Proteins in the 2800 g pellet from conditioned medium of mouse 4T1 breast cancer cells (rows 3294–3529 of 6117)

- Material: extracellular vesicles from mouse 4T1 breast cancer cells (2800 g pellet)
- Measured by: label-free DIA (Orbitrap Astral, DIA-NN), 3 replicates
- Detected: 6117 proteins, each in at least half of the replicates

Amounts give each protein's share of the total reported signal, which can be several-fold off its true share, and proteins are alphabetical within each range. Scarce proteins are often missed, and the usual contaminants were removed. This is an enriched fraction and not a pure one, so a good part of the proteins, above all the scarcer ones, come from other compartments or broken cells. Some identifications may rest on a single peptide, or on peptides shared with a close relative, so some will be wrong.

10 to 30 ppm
- Abi2 Abl interactor 2
- Acsf3 Malonate--CoA ligase ACSF3, mitochondrial
- Adcy7 Adenylate cyclase type 7
- Afap1 Actin filament-associated protein 1
- Akap8 A-kinase anchor protein 8
- Alg6 Dolichyl pyrophosphate Man9GlcNAc2 alpha-1,3-glucosyltransferase
- Anapc2 Anaphase-promoting complex subunit 2
- Angptl2 Angiopoietin-related protein 2
- Apbb1ip Amyloid beta A4 precursor protein-binding family B member 1-interacting protein
- Arhgap42 Rho GTPase-activating protein 42
- Arl5a ADP-ribosylation factor-like protein 5A
- Arsa Arylsulfatase A
- Atl2 Atlastin-2
- Bckdk Branched-chain alpha-ketoacid dehydrogenase kinase
- Bcl2 Apoptosis regulator Bcl-2
- Bcl2l13 Bcl-2-like protein 13
- Bgn Biglycan
- Bloc1s5 Biogenesis of lysosome-related organelles complex 1 subunit 5
- C4b Complement C4-B
- Ccar2 Cell cycle and apoptosis regulator protein 2
- Ccbe1 Collagen and calcium-binding EGF domain-containing protein 1
- Ccdc93 Coiled-coil domain-containing protein 93
- Cdc5l Cell division cycle 5-like protein
- Cgnl1 Cingulin-like protein 1
- Clec16a Protein CLEC16A
- Clip2 CAP-Gly domain-containing linker protein 2
- Clns1a Methylosome subunit pICln
- Cnn2 Calponin-2
- Cog2 Conserved oligomeric Golgi complex subunit 2
- Cog4 Conserved oligomeric Golgi complex subunit 4
- Col4a1 Collagen alpha-1(IV) chain
- Commd5 COMM domain-containing protein 5
- Cpt2 Carnitine O-palmitoyltransferase 2, mitochondrial
- Crk Adapter molecule crk
- Ctdsp1 Carboxy-terminal domain RNA polymerase II polypeptide A small phosphatase 1
- Cx3cl1 Fractalkine
- Daam1 Disheveled-associated activator of morphogenesis 1
- Dctd Deoxycytidylate deaminase
- Dda1 DET1- and DDB1-associated protein 1
- Ddt D-dopachrome decarboxylase
- Dimt1 Dimethyladenosine transferase
- Dip2a Disco-interacting protein 2 homolog A
- Dipk1a Divergent protein kinase domain 1A
- Dis3l2 DIS3-like exonuclease 2
- Dmd Dystrophin
- Dpf2 Zinc finger protein ubi-d4
- Elp4 Elongator complex protein 4
- Eppk1 Epiplakin
- Exoc7 Exocyst complex component 7
- Faf1 FAS-associated factor 1
- Fahd1 Oxaloacetate tautomerase FAHD1, mitochondrial
- Fam171a2 Protein FAM171A2
- Fam241a Uncharacterized protein FAM241A
- Fam3a Protein FAM3A
- Fam91a1 Protein FAM91A1
- Fat3 Protocadherin Fat 3
- Fbxo4 F-box only protein 4
- Fhip2a FHF complex subunit HOOK interacting protein 2A
- Fhl3 Four and a half LIM domains protein 3
- Fitm2 Acyl-coenzyme A diphosphatase FITM2
- Flad1 FAD synthase
- Fndc3a Fibronectin type-III domain-containing protein 3A
- G3bp2 Ras GTPase-activating protein-binding protein 2
- G6pc3 Glucose-6-phosphatase 3
- Gak Cyclin-G-associated kinase
- Galk2 N-acetylgalactosamine kinase
- Galnt11 Polypeptide N-acetylgalactosaminyltransferase 11
- Gan Gigaxonin
- Gbp2 Guanylate-binding protein 2
- Gclm Glutamate--cysteine ligase regulatory subunit
- Gde1 Glycerophosphodiester phosphodiesterase 1
- Gfod2 Glucose-fructose oxidoreductase domain-containing protein 2
- Gpr89 Golgi pH regulator
- Hdhd3 Haloacid dehalogenase-like hydrolase domain-containing protein 3
- Heatr5a HEAT repeat-containing protein 5A
- Hmga1 High mobility group protein HMG-I/HMG-Y
- Hsdl2 Hydroxysteroid dehydrogenase-like protein 2
- Inppl1 Phosphatidylinositol 3,4,5-trisphosphate 5-phosphatase 2
- Iscu Iron-sulfur cluster assembly enzyme ISCU
- Itpa Inosine triphosphate pyrophosphatase
- Itpripl2 Inositol 1,4,5-trisphosphate receptor-interacting protein-like 2
- Kank3 KN motif and ankyrin repeat domain-containing protein 3
- Kdm6a Lysine-specific demethylase 6A
- Kif14 Kinesin-like protein KIF14
- Kif20b Kinesin-like protein KIF20B
- Klhdc4 Kelch domain-containing protein 4
- Klrg2 Killer cell lectin-like receptor subfamily G member 2
- Larp4 La-related protein 4
- Lipa Lysosomal acid lipase/cholesteryl ester hydrolase
- Llgl2 LLGL scribble cell polarity complex component 2
- Lrrc40 Leucine-rich repeat-containing protein 40
- Lrrn4cl LRRN4 C-terminal-like protein
- Lum Lumican
- Ly6e Lymphocyte antigen 6E
- Lyar Cell growth-regulating nucleolar protein
- Map3k20 Mitogen-activated protein kinase kinase kinase 20
- Marchf5 E3 ubiquitin-protein ligase MARCHF5
- Med16 Mediator of RNA polymerase II transcription subunit 16
- Mfsd5 Molybdate-anion transporter
- Mfsd8 Major facilitator superfamily domain-containing protein 8
- Micu3 Calcium uptake protein 3, mitochondrial
- Mpp1 55 kDa erythrocyte membrane protein
- Mras Ras-related protein M-Ras
- Mre11 Double-strand break repair protein MRE11
- Mrpl32 Large ribosomal subunit protein bL32m
- Mrpl34 Large ribosomal subunit protein bL34m
- Mrps10 Small ribosomal subunit protein uS10m
- Mrps24 Small ribosomal subunit protein uS3m
- Mrps7 Small ribosomal subunit protein uS7m
- Msto1 Protein misato homolog 1
- Mthfsd Methenyltetrahydrofolate synthase domain-containing protein
- Myo9b Unconventional myosin-IXb
- Naa30 N-alpha-acetyltransferase 30
- Nadk NAD kinase
- Nudt9 ADP-ribose pyrophosphatase, mitochondrial
- Nup85 Nuclear pore complex protein Nup85
- Oas3 2'-5'-oligoadenylate synthase 3
- Pals2 Protein PALS2
- Parn Poly(A)-specific ribonuclease PARN
- Pbxip1 Pre-B-cell leukemia transcription factor-interacting protein 1
- Pdf Peptide deformylase, mitochondrial
- Pdrg1 p53 and DNA damage-regulated protein 1
- Pdxdc1 Pyridoxal-dependent decarboxylase domain-containing protein 1
- Pdxk Pyridoxal kinase
- Pes1 Pescadillo homolog
- Pgpep1 Pyroglutamyl-peptidase 1
- Picalm Phosphatidylinositol-binding clathrin assembly protein
- Pigo GPI ethanolamine phosphate transferase 3, catalytic subunit
- Pkn1 Serine/threonine-protein kinase N1
- Pkn2 Serine/threonine-protein kinase N2
- Plcd3 1-phosphatidylinositol 4,5-bisphosphate phosphodiesterase delta-3
- Plcg1 1-phosphatidylinositol 4,5-bisphosphate phosphodiesterase gamma-1
- Plxnb1 Plexin-B1
- Pnkd Probable thioesterase PNKD
- Pofut2 GDP-fucose protein O-fucosyltransferase 2
- Polg2 DNA polymerase subunit gamma-2
- Pomt1 Protein O-mannosyl-transferase 1
- Ppox Protoporphyrinogen oxidase
- Ppp1cc Serine/threonine-protein phosphatase PP1-gamma catalytic subunit
- Prkar1a cAMP-dependent protein kinase type I-alpha regulatory subunit
- Prodh Proline dehydrogenase 1, mitochondrial
- Prpf4 U4/U6 small nuclear ribonucleoprotein Prp4
- Pspc1 Paraspeckle component 1
- Ptgr2 Prostaglandin reductase 2
- Pwp2 Periodic tryptophan protein 2 homolog
- Q9CYI0 Protein Njmu-R1
- Rab11fip1 Rab11 family-interacting protein 1
- Rab5if GEL complex subunit OPTI
- Rabgap1 Rab GTPase-activating protein 1
- Ralgapb Ral GTPase-activating protein subunit beta
- Ranbp3 Ran-binding protein 3
- Rap2c Ras-related protein Rap-2c
- Rcbtb2 RCC1 and BTB domain-containing protein 2
- Rcc1l RCC1-like G exchanging factor-like protein
- Reep3 Receptor expression-enhancing protein 3
- Rell1 RELT-like protein 1
- Rpap3 RNA polymerase II-associated protein 3
- Rpl22l1 Ribosomal protein eL22-like 1
- Rpp25l Ribonuclease P protein subunit p25-like protein
- Rpp38 Ribonuclease P protein subunit p38
- Rspry1 RING finger and SPRY domain-containing protein 1
- Sarnp SAP domain-containing ribonucleoprotein
- Sbf1 Myotubularin-related protein 5
- Scrib Protein scribble homolog
- Sdcbp2 Syntenin-2
- Sdr39u1 Epimerase family protein SDR39U1
- Sema3f Semaphorin-3F
- Septin10 Septin-10
- Sfxn5 Sideroflexin-5
- Shoc2 Leucine-rich repeat protein SHOC-2
- Slc12a6 Solute carrier family 12 member 6
- Slc25a46 Mitochondrial outer membrane protein SLC25A46
- Slc25a51 Mitochondrial nicotinamide adenine dinucleotide transporter SLC25A51
- Slc26a2 Sulfate transporter
- Slc27a4 Long-chain fatty acid transport protein 4
- Slc30a4 Probable proton-coupled zinc antiporter SLC30A4
- Slc39a11 Zinc transporter ZIP11
- Smarcd2 SWI/SNF-related matrix-associated actin-dependent regulator of chromatin subfamily D member 2
- Smg1 Serine/threonine-protein kinase SMG1
- Smurf2 E3 ubiquitin-protein ligase SMURF2
- Smyd5 Protein-lysine N-trimethyltransferase SMYD5
- Snrpb2 U2 small nuclear ribonucleoprotein B''
- Snx3 Sorting nexin-3
- Spry1 Protein sprouty homolog 1
- Sqor Sulfide:quinone oxidoreductase, mitochondrial
- Stat6 Signal transducer and transcription activator 6
- Steap3 Metalloreductase STEAP3
- Stk39 STE20/SPS1-related proline-alanine-rich protein kinase
- Strn4 Striatin-4
- Stxbp1 Syntaxin-binding protein 1
- Sun2 SUN domain-containing protein 2
- Supt16h FACT complex subunit SPT16
- Supv3l1 ATP-dependent RNA helicase SUPV3L1, mitochondrial
- Syap1 Synapse-associated protein 1
- Tbca Tubulin-specific chaperone A
- Tbl3 Transducin beta-like protein 3
- Tefm Transcription elongation factor, mitochondrial
- Thg1l Probable tRNA(His) guanylyltransferase
- Thsd4 Thrombospondin type-1 domain-containing protein 4
- Timm8b Mitochondrial import inner membrane translocase subunit Tim8 B
- Timp2 Metalloproteinase inhibitor 2
- Tlr4 Toll-like receptor 4
- Tmem126b Complex I assembly factor TMEM126B, mitochondrial
- Tmem131 Transmembrane protein 131
- Tmem230 Transmembrane protein 230
- Tmem50a Transmembrane protein 50A
- Tnfrsf12a Tumor necrosis factor receptor superfamily member 12A
- Tor3a Torsin-3A
- Tprg1l Tumor protein p63-regulated gene 1-like protein
- Tra2a Transformer-2 protein homolog alpha
- Trappc1 Trafficking protein particle complex subunit 1
- Trim28 Transcription intermediary factor 1-beta
- Triobp TRIO and F-actin-binding protein
- Trmt5 tRNA (guanine(37)-N(1))-methyltransferase
- Trpm7 Transient receptor potential cation channel subfamily M member 7
- Ubr5 E3 ubiquitin-protein ligase UBR5
- Ubtd1 Ubiquitin domain-containing protein 1
- Ubxn7 UBX domain-containing protein 7
- Uchl3 Ubiquitin carboxyl-terminal hydrolase isozyme L3
- Ufl1 E3 UFM1-protein ligase 1
- Upp1 Uridine phosphorylase 1
- Usp25 Ubiquitin carboxyl-terminal hydrolase 25
- Utp4 U3 small nucleolar RNA-associated protein 4 homolog
- Vps39 Vam6/Vps39-like protein
- Vps50 Syndetin
- Vps51 Vacuolar protein sorting-associated protein 51 homolog
- Vta1 Vacuolar protein sorting-associated protein VTA1 homolog
- Wbp11 WW domain-binding protein 11
- Wdr11 WD repeat-containing protein 11
- Xpo4 Exportin-4
- Xpo6 Exportin-6
- Xrcc5 X-ray repair cross-complementing protein 5
- Ybx3 Y-box-binding protein 3
- Yrdc Threonylcarbamoyl-AMP synthase
- Zdhhc17 Palmitoyltransferase ZDHHC17
- Zdhhc6 Palmitoyltransferase ZDHHC6